== Proteus mirabilis Protein translocase subunit SecA (secA) ==

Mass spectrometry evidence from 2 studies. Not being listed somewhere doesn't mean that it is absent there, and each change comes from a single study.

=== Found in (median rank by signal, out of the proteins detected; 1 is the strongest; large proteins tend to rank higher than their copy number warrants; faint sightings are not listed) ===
cultured cells | rank 120 of 1700 (1 study)
biofilm (Proteus mirabilis with Escherichia coli) | rank 2000 of 5300 (1 study)
biofilm (Proteus mirabilis with Escherichia coli with Enterococcus faecalis) | rank 2200 of 5700 (1 study)
biofilm (Proteus mirabilis with Enterococcus faecalis) | rank 2000 of 5000 (1 study)